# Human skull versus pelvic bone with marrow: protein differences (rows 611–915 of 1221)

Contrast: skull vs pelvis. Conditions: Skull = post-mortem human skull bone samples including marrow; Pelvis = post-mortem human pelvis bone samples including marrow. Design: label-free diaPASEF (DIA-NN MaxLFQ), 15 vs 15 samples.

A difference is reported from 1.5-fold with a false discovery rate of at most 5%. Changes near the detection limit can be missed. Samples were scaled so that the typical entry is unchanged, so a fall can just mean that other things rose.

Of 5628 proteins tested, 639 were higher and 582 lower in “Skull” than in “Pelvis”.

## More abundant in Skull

| Gene | Name | Fold | Replicates agreeing | q |
| --- | --- | --- | --- | --- |
| TNNC2 | Troponin C, skeletal muscle | 1.9-fold | 14/15 | 0.03 |
| CFL2 | Cofilin-2 | 1.9-fold | 12/12 | 0.02 |
| PLD4 | 5'-3' exonuclease PLD4 | 1.9-fold | 9/10 | 0.002 |
| CRK | Adapter molecule crk | 1.9-fold | 14/15 | 3e-05 |
| CD47 | Leukocyte surface antigen CD47 | 1.9-fold | 15/15 | 0.0002 |
| LMNB2 | Lamin-B2 | 1.9-fold | 15/15 | 7e-06 |
| CFHR2 | Complement factor H-related protein 2 | 1.9-fold | 10/12 | 0.04 |
| APP | Amyloid-beta precursor protein | 1.9-fold | 14/15 | 0.0007 |
| STXBP5 | Syntaxin-binding protein 5 | 1.9-fold | 15/15 | 0.0007 |
| VAMP4 | Vesicle-associated membrane protein 4 | 1.9-fold | 9/12 | 0.05 |
| ITGA5 | Integrin alpha-5 | 1.9-fold | 11/11 | 0.001 |
| CNTNAP1 | Contactin-associated protein 1 | 1.9-fold | 13/13 | 0.003 |
| POLE3 | DNA polymerase epsilon subunit 3 | 1.9-fold | 10/12 | 0.01 |
| CAPN2 | Calpain-2 catalytic subunit | 1.9-fold | 14/15 | 0.0003 |
| PECAM1 | Platelet endothelial cell adhesion molecule | 1.9-fold | 15/15 | 6e-07 |
| RIC8B | Chaperone Ric-8B | 1.9-fold | 7/9 | 0.04 |
| NDUFA4 | Cytochrome c oxidase subunit NDUFA4 | 1.9-fold | 14/14 | 2e-05 |
| HSPA1L | Heat shock 70 kDa protein 1-like | 1.9-fold | 15/15 | 3e-05 |
| UBAC1 | Ubiquitin-associated domain-containing protein 1 | 1.9-fold | 15/15 | 0.0004 |
| OTUD6B | Deubiquitinase OTUD6B | 1.9-fold | 10/12 | 0.01 |
| GNAI1 | Guanine nucleotide-binding protein G(i) subunit alpha-1 | 1.9-fold | 10/11 | 0.006 |
| VCAN | Versican core protein | 1.9-fold | 13/15 | 0.02 |
| PGLYRP2 | N-acetylmuramoyl-L-alanine amidase | 1.9-fold | 13/15 | 0.01 |
| MAP2K2 | Dual specificity mitogen-activated protein kinase kinase 2 | 1.9-fold | 15/15 | 1e-06 |
| EPB41 | Protein 4.1 | 1.9-fold | 13/15 | 0.01 |
| ADAM15 | Disintegrin and metalloproteinase domain-containing protein 15 | 1.9-fold | 9/9 | 0.001 |
| FBXO7 | F-box only protein 7 | 1.9-fold | 14/15 | 0.0003 |
| COL4A2 | Collagen alpha-2(IV) chain | 1.9-fold | 11/15 | 0.03 |
| GTF2A1 | Transcription initiation factor IIA subunit 1 | 1.9-fold | 13/15 | 0.02 |
| ISCU | Iron-sulfur cluster assembly enzyme ISCU | 1.9-fold | 12/12 | 0.001 |
| ADD1 | Alpha-adducin | 1.9-fold | 15/15 | 0.0001 |
| USP11 | Ubiquitin carboxyl-terminal hydrolase 11 | 1.9-fold | 13/14 | 0.003 |
| VWA1 | von Willebrand factor A domain-containing protein 1 | 1.9-fold | 13/14 | 0.01 |
| PRTFDC1 | Phosphoribosyltransferase domain-containing protein 1 | 1.9-fold | 12/12 | 0.009 |
| APOL1 | Apolipoprotein L1 | 1.9-fold | 12/12 | 0.008 |
| TRMT1L | tRNA (guanine(27)-N(2))-dimethyltransferase | 1.9-fold | 10/11 | 0.007 |
| C4B | Complement C4-B | 1.9-fold | 13/15 | 0.01 |
| ICAM1 | Intercellular adhesion molecule 1 | 1.9-fold | 14/15 | 0.003 |
| NUDT4B/NUDT4 | Diphosphoinositol polyphosphate phosphohydrolase NUDT4B | 1.8-fold | 13/15 | 0.001 |
| DLG2 | Disks large homolog 2 | 1.8-fold | 14/15 | 0.007 |
| METTL5 | rRNA N(6)-adenosine-methyltransferase METTL5 | 1.8-fold | 14/14 | 0.002 |
| RCSD1 | CapZ-interacting protein | 1.8-fold | 11/13 | 0.02 |
| HSPG2 | Basement membrane-specific heparan sulfate proteoglycan core protein | 1.8-fold | 15/15 | 0.0008 |
| C7 | Complement component C7 | 1.8-fold | 13/15 | 0.02 |
| SLC25A21 | Mitochondrial 2-oxodicarboxylate carrier | 1.8-fold | 9/9 | 0.03 |
| ACBD3 | Golgi resident protein GCP60 | 1.8-fold | 13/14 | 0.0003 |
| SPAG9 | C-Jun-amino-terminal kinase-interacting protein 4 | 1.8-fold | 14/15 | 0.007 |
| ITIH5 | Inter-alpha-trypsin inhibitor heavy chain H5 | 1.8-fold | 9/11 | 0.03 |
| YWHAE | 14-3-3 protein epsilon | 1.8-fold | 14/15 | 1e-05 |
| PON1 | Serum paraoxonase/arylesterase 1 | 1.8-fold | 11/15 | 0.04 |
| UQCRFS1 | Cytochrome b-c1 complex subunit Rieske, mitochondrial | 1.8-fold | 13/15 | 0.0002 |
| DDI2 | Protein DDI1 homolog 2 | 1.8-fold | 14/15 | 0.002 |
| DNAJC2 | DnaJ homolog subfamily C member 2 | 1.8-fold | 15/15 | 4e-05 |
| CHST14 | Carbohydrate sulfotransferase 14 | 1.8-fold | 14/15 | 0.02 |
| PARK7 | Parkinson disease protein 7 | 1.8-fold | 15/15 | 8e-06 |
| EHD4 | EH domain-containing protein 4 | 1.8-fold | 15/15 | 7e-07 |
| ATP5F1A | ATP synthase F(1) complex subunit alpha, mitochondrial | 1.8-fold | 14/15 | 8e-05 |
| ENOPH1 | Enolase-phosphatase E1 | 1.8-fold | 14/15 | 0.04 |
| TRPV2 | Transient receptor potential cation channel subfamily V member 2 | 1.8-fold | 9/9 | 0.02 |
| CTDSP1 | Carboxy-terminal domain RNA polymerase II polypeptide A small phosphatase 1 | 1.8-fold | 10/11 | 0.04 |
| RNF126 | E3 ubiquitin-protein ligase RNF126 | 1.8-fold | 10/10 | 0.002 |
| CAMK2B/CAMK2G | Calcium/calmodulin-dependent protein kinase type II subunit beta | 1.8-fold | 11/12 | 0.05 |
| C8orf58 | Uncharacterized protein C8orf58 | 1.8-fold | 8/11 | 0.03 |
| SORBS3 | Vinexin | 1.8-fold | 9/10 | 0.03 |
| CP | Ceruloplasmin | 1.8-fold | 14/15 | 0.01 |
| DDAH2 | Putative hydrolase DDAH2 | 1.8-fold | 15/15 | 2e-05 |
| PDGFRB | Platelet-derived growth factor receptor beta | 1.8-fold | 9/9 | 0.03 |
| GIMAP7 | GTPase IMAP family member 7 | 1.8-fold | 12/12 | 0.0001 |
| TMEM119 | Transmembrane protein 119 | 1.8-fold | 11/13 | 0.02 |
| BAG1 | BAG family molecular chaperone regulator 1 | 1.8-fold | 14/14 | 0.0004 |
| ACOT13 | Acyl-coenzyme A thioesterase 13 | 1.8-fold | 14/15 | 0.0002 |
| MAP2K1 | Dual specificity mitogen-activated protein kinase kinase 1 | 1.8-fold | 15/15 | 7e-07 |
| PLS3 | Plastin-3 | 1.8-fold | 15/15 | 0.0001 |
| CLPTM1 | Putative lipid scramblase CLPTM1 | 1.8-fold | 7/8 | 0.01 |
| HGS | Hepatocyte growth factor-regulated tyrosine kinase substrate | 1.8-fold | 14/15 | 0.0001 |
| SYDE2 | Rho GTPase-activating protein SYDE2 | 1.8-fold | 11/11 | 0.01 |
| STMN2 | Stathmin-2 | 1.8-fold | 5/6 | 0.02 |
| PLCD1 | 1-phosphatidylinositol 4,5-bisphosphate phosphodiesterase delta-1 | 1.8-fold | 13/15 | 0.03 |
| JPT1 | Jupiter microtubule associated homolog 1 | 1.8-fold | 11/12 | 0.006 |
| SPARC | SPARC | 1.8-fold | 11/15 | 0.008 |
| ADIPOQ | Adiponectin | 1.8-fold | 13/15 | 0.04 |
| PRKCSH | Glucosidase 2 subunit beta | 1.8-fold | 14/15 | 0.0002 |
| NDUFA5 | NADH dehydrogenase [ubiquinone] 1 alpha subcomplex subunit 5 | 1.8-fold | 14/15 | 0.0005 |
| DHRS11 | Dehydrogenase/reductase SDR family member 11 | 1.8-fold | 15/15 | 0.0003 |
| TGFBI | Transforming growth factor-beta-induced protein ig-h3 | 1.8-fold | 13/15 | 0.002 |
| SIPA1 | Signal-induced proliferation-associated protein 1 | 1.8-fold | 14/15 | 0.003 |
| RAB5A | Ras-related protein Rab-5A | 1.8-fold | 15/15 | 0.0003 |
| NHP2 | H/ACA ribonucleoprotein complex subunit 2 | 1.8-fold | 10/14 | 0.02 |
| PRDX1 | Peroxiredoxin-1 | 1.8-fold | 15/15 | 0.001 |
| LSM2 | U6 snRNA-associated Sm-like protein LSm2 | 1.8-fold | 13/15 | 0.02 |
| BPNT2 | Golgi-resident adenosine 3',5'-bisphosphate 3'-phosphatase | 1.8-fold | 14/15 | 0.005 |
| TMOD1 | Tropomodulin-1 | 1.8-fold | 14/15 | 0.003 |
| TMCC2 | Transmembrane and coiled-coil domains protein 2 | 1.8-fold | 9/9 | 0.003 |
| IP6K1 | Inositol hexakisphosphate kinase 1 | 1.8-fold | 8/8 | 0.006 |
| MIB1 | E3 ubiquitin-protein ligase MIB1 | 1.8-fold | 10/12 | 0.002 |
| VPS37B | Vacuolar protein sorting-associated protein 37B | 1.8-fold | 9/9 | 0.02 |
| EXOSC9 | Exosome complex component RRP45 | 1.8-fold | 11/12 | 0.008 |
| LAMB1 | Laminin subunit beta-1 | 1.8-fold | 15/15 | 0.006 |
| PSMD14 | 26S proteasome non-ATPase regulatory subunit 14 | 1.8-fold | 15/15 | 0.0001 |
| APOB | Apolipoprotein B-100 | 1.8-fold | 11/15 | 0.02 |
| TRIM22 | E3 ubiquitin-protein ligase TRIM22 | 1.8-fold | 10/10 | 0.002 |
| CHMP6 | Charged multivesicular body protein 6 | 1.7-fold | 14/15 | 0.001 |
| MVD | Diphosphomevalonate decarboxylase | 1.7-fold | 14/15 | 0.002 |
| EPB42 | Protein 4.2 | 1.7-fold | 14/15 | 0.002 |
| DPP8 | Dipeptidyl peptidase 8 | 1.7-fold | 15/15 | 0.0001 |
| ENSA | Alpha-endosulfine | 1.7-fold | 7/9 | 0.03 |
| TPM1 | Tropomyosin alpha-1 chain | 1.7-fold | 15/15 | 0.006 |
| SEPTIN7 | Septin-7 | 1.7-fold | 14/15 | 0.0003 |
| FAAH | Fatty-acid amide hydrolase 1 | 1.7-fold | 9/9 | 0.009 |
| RRBP1 | Ribosome-binding protein 1 | 1.7-fold | 13/15 | 0.01 |
| CSPG4 | Chondroitin sulfate proteoglycan 4 | 1.7-fold | 14/15 | 0.006 |
| THG1L | Probable tRNA(His) guanylyltransferase | 1.7-fold | 14/14 | 0.001 |
| TCEAL9 | Transcription elongation factor A protein-like 9 | 1.7-fold | 13/15 | 0.02 |
| HAAO | 3-hydroxyanthranilate 3,4-dioxygenase | 1.7-fold | 15/15 | 0.03 |
| SENP2 | Sentrin-specific protease 2 | 1.7-fold | 11/12 | 0.002 |
| CHMP4A | Charged multivesicular body protein 4a | 1.7-fold | 12/15 | 0.01 |
| CCT6B | T-complex protein 1 subunit zeta-2 | 1.7-fold | 15/15 | 0.0001 |
| DMD | Dystrophin | 1.7-fold | 12/14 | 0.005 |
| ALDOC | Fructose-bisphosphate aldolase C | 1.7-fold | 12/15 | 0.02 |
| SH3GL1 | Endophilin-A2 | 1.7-fold | 15/15 | 1e-05 |
| LHPP | Phospholysine phosphohistidine inorganic pyrophosphate phosphatase | 1.7-fold | 15/15 | 0.0009 |
| FYCO1 | FYVE and coiled-coil domain-containing protein 1 | 1.7-fold | 12/12 | 0.001 |
| CENPF | Centromere protein F | 1.7-fold | 15/15 | 5e-05 |
| SCARB2 | Lysosome membrane protein 2 | 1.7-fold | 15/15 | 0.0008 |
| FH | Fumarate hydratase, mitochondrial | 1.7-fold | 15/15 | 0.0001 |
| RFTN1 | Raftlin | 1.7-fold | 15/15 | 0.0004 |
| GLRX5 | Glutaredoxin-related protein 5, mitochondrial | 1.7-fold | 12/14 | 0.04 |
| MRPL50 | Large ribosomal subunit protein mL50 | 1.7-fold | 10/10 | 0.0001 |
| ARFGAP1 | ADP-ribosylation factor GTPase-activating protein 1 | 1.7-fold | 5/5 | 0.04 |
| GGCT | Gamma-glutamylcyclotransferase | 1.7-fold | 13/14 | 0.0009 |
| EXOSC8 | Exosome complex component RRP43 | 1.7-fold | 12/12 | 0.0005 |
| GSTM3 | Glutathione S-transferase Mu 3 | 1.7-fold | 15/15 | 0.001 |
| C1R | Complement C1r subcomponent | 1.7-fold | 12/15 | 0.005 |
| SLC4A1 | Band 3 anion transport protein | 1.7-fold | 14/15 | 0.001 |
| C1S | Complement C1s subcomponent | 1.7-fold | 14/15 | 0.0002 |
| CCDC9 | Coiled-coil domain-containing protein 9 | 1.7-fold | 8/8 | 0.008 |
| ITIH1 | Inter-alpha-trypsin inhibitor heavy chain H1 | 1.7-fold | 12/15 | 0.01 |
| CST3 | Cystatin-C | 1.7-fold | 15/15 | 0.0002 |
| AK3 | GTP:AMP phosphotransferase AK3, mitochondrial | 1.7-fold | 15/15 | 2e-05 |
| PLG | Plasminogen | 1.7-fold | 11/15 | 0.01 |
| DPP3 | Dipeptidyl peptidase 3 | 1.7-fold | 14/15 | 0.0008 |
| SSNA1 | Microtubule nucleation factor SSNA1 | 1.7-fold | 10/10 | 0.002 |
| MYL12B/MYL12A | Myosin regulatory light chain 12B | 1.7-fold | 15/15 | 0.001 |
| ACOT1 | Acyl-coenzyme A thioesterase 1 | 1.7-fold | 11/11 | 0.01 |
| TGS1 | Trimethylguanosine synthase | 1.7-fold | 12/12 | 0.01 |
| INTS1 | Integrator complex subunit 1 | 1.7-fold | 15/15 | 0.0005 |
| ESCO2 | N-acetyltransferase ESCO2 | 1.7-fold | 11/12 | 0.05 |
| THAP4 | Peroxynitrite isomerase THAP4 | 1.7-fold | 7/8 | 0.01 |
| DAAM1 | Disheveled-associated activator of morphogenesis 1 | 1.7-fold | 13/13 | 0.0007 |
| RRS1 | Ribosome biogenesis regulatory protein homolog | 1.7-fold | 12/13 | 0.002 |
| PFDN4 | Prefoldin subunit 4 | 1.7-fold | 13/15 | 0.005 |
| PRKAR2A | cAMP-dependent protein kinase type II-alpha regulatory subunit | 1.7-fold | 14/15 | 6e-05 |
| TRIM71 | E3 ubiquitin-protein ligase TRIM71 | 1.7-fold | 11/12 | 0.03 |

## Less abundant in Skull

| Gene | Name | Fold | Replicates agreeing | q |
| --- | --- | --- | --- | --- |
| AURKB | Aurora kinase B | 1.8-fold | 11/11 | 0.0003 |
| PDCD6 | Programmed cell death protein 6 | 1.8-fold | 15/15 | 1e-06 |
| ACP2 | Lysosomal acid phosphatase | 1.8-fold | 13/13 | 0.01 |
| CCDC40 | Coiled-coil domain-containing protein 40 | 1.8-fold | 10/12 | 0.05 |
| KIF23 | Kinesin-like protein KIF23 | 1.8-fold | 7/7 | 0.0008 |
| RPS21 | Small ribosomal subunit protein eS21 | 1.8-fold | 14/15 | 0.003 |
| S100P | Protein S100-P | 1.8-fold | 11/15 | 0.02 |
| GIMAP4 | GTPase IMAP family member 4 | 1.8-fold | 15/15 | 0.0002 |
| SRRM1 | Serine/arginine repetitive matrix protein 1 | 1.8-fold | 14/14 | 3e-05 |
| NCAPD3 | Condensin-2 complex subunit D3 | 1.8-fold | 10/10 | 0.002 |
| CTSG | Cathepsin G | 1.8-fold | 14/15 | 0.04 |
| RRAGC/RRAGD | Ras-related GTP-binding protein C | 1.8-fold | 12/14 | 0.002 |
| RPS15A | Small ribosomal subunit protein uS8 | 1.8-fold | 15/15 | 0.001 |
| MRPS18A | Large ribosomal subunit protein mL66 | 1.8-fold | 9/10 | 0.001 |
| ACAD10 | Acyl-CoA dehydrogenase family member 10 | 1.8-fold | 8/8 | 0.01 |
| DYRK1A | Dual specificity tyrosine-phosphorylation-regulated kinase 1A | 1.8-fold | 11/11 | 0.0005 |
| GCA | Grancalcin | 1.8-fold | 12/15 | 0.01 |
| FCGR3B/FCGR3A | Low affinity immunoglobulin gamma Fc region receptor III-B | 1.8-fold | 10/11 | 0.002 |
| KLHL40 | Kelch-like protein 40 | 1.8-fold | 13/15 | 0.04 |
| SURF4 | Surfeit locus protein 4 | 1.8-fold | 13/14 | 0.001 |
| CLUH | Clustered mitochondria protein homolog | 1.8-fold | 14/15 | 0.002 |
| ARID2 | AT-rich interactive domain-containing protein 2 | 1.8-fold | 9/9 | 8e-05 |
| THOC1 | THO complex subunit 1 | 1.8-fold | 7/8 | 0.02 |
| NDUFAF4 | NADH dehydrogenase [ubiquinone] 1 alpha subcomplex assembly factor 4 | 1.8-fold | 11/11 | 6e-05 |
| TMEM205 | Transmembrane protein 205 | 1.8-fold | 14/15 | 0.0001 |
| BRIX1 | Ribosome biogenesis protein BRX1 homolog | 1.8-fold | 11/12 | 0.001 |
| ZNF22 | Zinc finger protein 22 | 1.8-fold | 11/12 | 0.0004 |
| B4GALT1 | Beta-1,4-galactosyltransferase 1 | 1.8-fold | 15/15 | 0.0003 |
| ORC2 | Origin recognition complex subunit 2 | 1.8-fold | 5/5 | 0.003 |
| LCN2 | Neutrophil gelatinase-associated lipocalin | 1.8-fold | 11/15 | 0.02 |
| TOP3A | DNA topoisomerase 3-alpha | 1.8-fold | 5/5 | 0.04 |
| LDHA | L-lactate dehydrogenase A chain | 1.8-fold | 14/15 | 2e-05 |
| ENPP4 | Bis(5'-adenosyl)-triphosphatase ENPP4 | 1.8-fold | 13/13 | 0.03 |
| SF3A2 | Splicing factor 3A subunit 2 | 1.8-fold | 13/15 | 0.001 |
| OAS2 | 2'-5'-oligoadenylate synthase 2 | 1.8-fold | 14/15 | 0.004 |
| SRA1 | Steroid receptor RNA activator 1 | 1.8-fold | 7/8 | 0.009 |
| SNX32 | Sorting nexin-32 | 1.8-fold | 10/10 | 0.0003 |
| PSME4 | Proteasome activator complex subunit 4 | 1.8-fold | 5/7 | 0.04 |
| CHI3L1 | Chitinase-3-like protein 1 | 1.8-fold | 11/15 | 0.02 |
| GOSR2 | Golgi SNAP receptor complex member 2 | 1.8-fold | 10/11 | 0.007 |
| EMC4 | ER membrane protein complex subunit 4 | 1.8-fold | 9/9 | 0.004 |
| MMS19 | MMS19 nucleotide excision repair protein homolog | 1.7-fold | 13/14 | 3e-05 |
| NT5C2 | Cytosolic purine 5'-nucleotidase | 1.7-fold | 14/15 | 0.0005 |
| ATP5PB | ATP synthase peripheral stalk subunit b, mitochondrial | 1.7-fold | 14/15 | 2e-05 |
| PTPN6 | Tyrosine-protein phosphatase non-receptor type 6 | 1.7-fold | 15/15 | 0.002 |
| TRAFD1 | TRAF-type zinc finger domain-containing protein 1 | 1.7-fold | 8/8 | 0.0006 |
| MARCHF5 | E3 ubiquitin-protein ligase MARCHF5 | 1.7-fold | 6/7 | 0.001 |
| MTCH2 | Mitochondrial carrier homolog 2 | 1.7-fold | 14/15 | 0.0002 |
| VSIR | V-type immunoglobulin domain-containing suppressor of T-cell activation | 1.7-fold | 13/13 | 0.0008 |
| MTG1 | Mitochondrial ribosome-associated GTPase 1 | 1.7-fold | 5/6 | 0.04 |
| SLC43A3 | Equilibrative nucleobase transporter 1 | 1.7-fold | 13/13 | 0.001 |
| OSTF1 | Osteoclast-stimulating factor 1 | 1.7-fold | 14/15 | 0.02 |
| CKS2 | Cyclin-dependent kinases regulatory subunit 2 | 1.7-fold | 9/9 | 0.002 |
| CFL1 | Cofilin-1 | 1.7-fold | 15/15 | 0.0002 |
| APOBEC3B | DNA dC->dU-editing enzyme APOBEC-3B | 1.7-fold | 4/4 | 0.004 |
| NFATC2IP | NFATC2-interacting protein | 1.7-fold | 8/9 | 0.007 |
| UBE2I | SUMO-conjugating enzyme UBC9 | 1.7-fold | 15/15 | 0.001 |
| POLDIP3 | Polymerase delta-interacting protein 3 | 1.7-fold | 10/11 | 0.007 |
| RTF2 | Replication termination factor 2 | 1.7-fold | 12/12 | 0.003 |
| RASGRP2 | RAS guanyl-releasing protein 2 | 1.7-fold | 11/11 | 0.0008 |
| TENT5C | Terminal nucleotidyltransferase 5C | 1.7-fold | 5/6 | 0.004 |
| GNA13 | Guanine nucleotide-binding protein subunit alpha-13 | 1.7-fold | 15/15 | 4e-05 |
| H2BK1/H2BC5/H2BC1 | Histone H2B type 2-K1 | 1.7-fold | 13/15 | 0.005 |
| MRPS10 | Small ribosomal subunit protein uS10m | 1.7-fold | 8/8 | 0.005 |
| PTDSS1 | Phosphatidylserine synthase 1 | 1.7-fold | 8/9 | 0.01 |
| SRSF10 | Serine/arginine-rich splicing factor 10 | 1.7-fold | 14/15 | 0.006 |
| SASH3 | SAM and SH3 domain-containing protein 3 | 1.7-fold | 5/6 | 0.02 |
| TMA7 | Translation machinery-associated protein 7 | 1.7-fold | 10/13 | 0.02 |
| IMPDH1 | Inosine-5'-monophosphate dehydrogenase 1 | 1.7-fold | 14/15 | 0.004 |
| CARD8 | Caspase recruitment domain-containing protein 8 | 1.7-fold | 12/12 | 2e-05 |
| UBE2C | Ubiquitin-conjugating enzyme E2 C | 1.7-fold | 4/4 | 0.03 |
| SEC11A | Signal peptidase complex catalytic subunit SEC11A | 1.7-fold | 12/15 | 0.03 |
| FRMD8 | FERM domain-containing protein 8 | 1.7-fold | 5/5 | 0.003 |
| SP110 | Sp110 nuclear body protein | 1.7-fold | 7/8 | 0.02 |
| AMPD3 | AMP deaminase 3 | 1.7-fold | 15/15 | 3e-05 |
| FECH | Ferrochelatase, mitochondrial | 1.7-fold | 14/15 | 0.001 |
| LIG1 | DNA ligase 1 | 1.7-fold | 12/13 | 0.002 |
| MAPK14 | Mitogen-activated protein kinase 14 | 1.7-fold | 14/15 | 0.002 |
| ABCD3 | ATP-binding cassette sub-family D member 3 | 1.7-fold | 13/14 | 0.001 |
| VPS13A | Intermembrane lipid transfer protein VPS13A | 1.7-fold | 12/13 | 0.01 |
| SLC12A6 | Solute carrier family 12 member 6 | 1.7-fold | 12/12 | 0.0004 |
| UNC13D | Protein unc-13 homolog D | 1.7-fold | 13/14 | 0.004 |
| HCFC1 | Host cell factor 1 | 1.7-fold | 15/15 | 9e-07 |
| INTS11 | Integrator complex subunit 11 | 1.7-fold | 12/13 | 0.01 |
| ACAP1 | Arf-GAP with coiled-coil, ANK repeat and PH domain-containing protein 1 | 1.7-fold | 11/11 | 0.0003 |
| RPS18 | Small ribosomal subunit protein uS13 | 1.7-fold | 12/15 | 0.02 |
| HBM | Hemoglobin subunit mu | 1.7-fold | 15/15 | 0.003 |
| ZMIZ1 | Zinc finger MIZ domain-containing protein 1 | 1.7-fold | 9/10 | 0.04 |
| GNB4 | Guanine nucleotide-binding protein subunit beta-4 | 1.7-fold | 15/15 | 3e-05 |
| RCC1 | Regulator of chromosome condensation | 1.7-fold | 12/15 | 0.04 |
| MRPL58 | Large ribosomal subunit protein mL62 | 1.7-fold | 12/13 | 0.0002 |
| FLAD1 | FAD synthase | 1.7-fold | 11/13 | 0.002 |
| DENND3 | DENN domain-containing protein 3 | 1.7-fold | 9/10 | 0.005 |
| CASP6 | Caspase-6 | 1.7-fold | 14/14 | 0.0002 |
| GAPDH | Glyceraldehyde-3-phosphate dehydrogenase | 1.7-fold | 14/15 | 0.0002 |
| RBM12B | RNA-binding protein 12B | 1.7-fold | 12/13 | 0.002 |
| ATXN2L | Ataxin-2-like protein | 1.7-fold | 11/12 | 0.0006 |
| ZNF516 | Zinc finger protein 516 | 1.7-fold | 12/13 | 0.004 |
| SIRT3 | NAD-dependent protein deacetylase sirtuin-3, mitochondrial | 1.7-fold | 13/13 | 0.003 |
| ACTN1 | Alpha-actinin-1 | 1.7-fold | 15/15 | 0.0001 |
| UBE2S | Ubiquitin-conjugating enzyme E2 S | 1.7-fold | 10/10 | 0.0005 |
| PARVG | Gamma-parvin | 1.7-fold | 13/13 | 0.0006 |
| VPS4B | Vacuolar protein sorting-associated protein 4B | 1.7-fold | 12/13 | 0.0001 |
| UPP1 | Uridine phosphorylase 1 | 1.7-fold | 4/4 | 0.005 |
| EXOC6 | Exocyst complex component 6 | 1.7-fold | 12/12 | 0.0006 |
| LYST | Lysosomal-trafficking regulator | 1.7-fold | 10/10 | 0.001 |
| RRP1B | Ribosomal RNA processing protein 1 homolog B | 1.7-fold | 4/5 | 0.05 |
| INTS3 | Integrator complex subunit 3 | 1.7-fold | 12/12 | 0.0002 |
| CDC42 | Cell division control protein 42 homolog | 1.7-fold | 15/15 | 2e-05 |
| TECR | Very-long-chain enoyl-CoA reductase | 1.7-fold | 14/15 | 2e-05 |
| LBR | Delta(14)-sterol reductase LBR | 1.7-fold | 14/15 | 0.006 |
| GRK6 | G protein-coupled receptor kinase 6 | 1.7-fold | 10/10 | 0.03 |
| PGAM1 | Phosphoglycerate mutase 1 | 1.7-fold | 15/15 | 0.0007 |
| ACBD6 | Acyl-CoA-binding domain-containing protein 6 | 1.7-fold | 5/5 | 0.009 |
| CSGALNACT2 | Chondroitin sulfate N-acetylgalactosaminyltransferase 2 | 1.7-fold | 8/9 | 0.04 |
| BTF3 | Transcription factor BTF3 | 1.7-fold | 4/4 | 0.01 |
| LAMTOR5 | Ragulator complex protein LAMTOR5 | 1.6-fold | 14/15 | 0.01 |
| SARS1 | Serine--tRNA ligase, cytoplasmic | 1.6-fold | 15/15 | 0.0003 |
| PSME1 | Proteasome activator complex subunit 1 | 1.6-fold | 15/15 | 3e-05 |
| CPSF3 | Cleavage and polyadenylation specificity factor subunit 3 | 1.6-fold | 12/13 | 0.002 |
| HNRNPH1 | Heterogeneous nuclear ribonucleoprotein H | 1.6-fold | 15/15 | 0.0004 |
| CHD4 | Chromodomain-helicase-DNA-binding protein 4 | 1.6-fold | 14/15 | 0.005 |
| STRN3 | Striatin-3 | 1.6-fold | 14/14 | 0.0003 |
| EGLN1 | Egl nine homolog 1 | 1.6-fold | 7/8 | 0.005 |
| FAR1 | Fatty acyl-CoA reductase 1 | 1.6-fold | 12/14 | 0.02 |
| KMT2B | Histone-lysine N-methyltransferase 2B | 1.6-fold | 6/6 | 0.03 |
| WAS | Actin nucleation-promoting factor WAS | 1.6-fold | 9/9 | 0.008 |
| APEX1 | DNA repair nuclease/redox regulator APEX1 | 1.6-fold | 15/15 | 8e-05 |
| BAZ1A | Bromodomain adjacent to zinc finger domain protein 1A | 1.6-fold | 12/13 | 0.002 |
| PABPC1/PABPC3 | Polyadenylate-binding protein 1 | 1.6-fold | 13/15 | 0.008 |
| TMED7 | Transmembrane emp24 domain-containing protein 7 | 1.6-fold | 14/15 | 0.0001 |
| DNAJC5 | DnaJ homolog subfamily C member 5 | 1.6-fold | 12/13 | 0.001 |
| ETV6 | Transcription factor ETV6 | 1.6-fold | 10/10 | 0.002 |
| RBM39 | RNA-binding protein 39 | 1.6-fold | 13/15 | 0.002 |
| VPS33A | Vacuolar protein sorting-associated protein 33A | 1.6-fold | 13/14 | 0.006 |
| ALDOA | Fructose-bisphosphate aldolase A | 1.6-fold | 13/15 | 0.03 |
| RNF130 | E3 ubiquitin-protein ligase RNF130 | 1.6-fold | 12/14 | 0.02 |
| LYRM7 | Complex III assembly factor LYRM7 | 1.6-fold | 6/6 | 0.02 |
| CYC1 | Cytochrome c1, heme protein, mitochondrial | 1.6-fold | 14/15 | 0.002 |
| NDUFA8 | NADH dehydrogenase [ubiquinone] 1 alpha subcomplex subunit 8 | 1.6-fold | 11/14 | 0.008 |
| LYN | Tyrosine-protein kinase Lyn | 1.6-fold | 14/15 | 0.0003 |
| TLR2 | Toll-like receptor 2 | 1.6-fold | 7/8 | 0.009 |
| RPL19 | Large ribosomal subunit protein eL19 | 1.6-fold | 13/15 | 0.002 |
| NOC4L | Nucleolar complex protein 4 homolog | 1.6-fold | 8/10 | 0.03 |
| MCMBP | Mini-chromosome maintenance complex-binding protein | 1.6-fold | 12/12 | 8e-05 |
| TBL3 | Transducin beta-like protein 3 | 1.6-fold | 11/11 | 0.001 |
| SCAMP2 | Secretory carrier-associated membrane protein 2 | 1.6-fold | 12/13 | 0.005 |
| RBM38 | RNA-binding protein 38 | 1.6-fold | 12/13 | 0.004 |
| C1orf50 | Uncharacterized protein C1orf50 | 1.6-fold | 9/9 | 0.0007 |
| SRPK1 | SRSF protein kinase 1 | 1.6-fold | 14/15 | 0.002 |
| STAB2 | Stabilin-2 | 1.6-fold | 9/11 | 0.02 |
| APOBEC3C | DNA dC->dU-editing enzyme APOBEC-3C | 1.6-fold | 7/7 | 0.02 |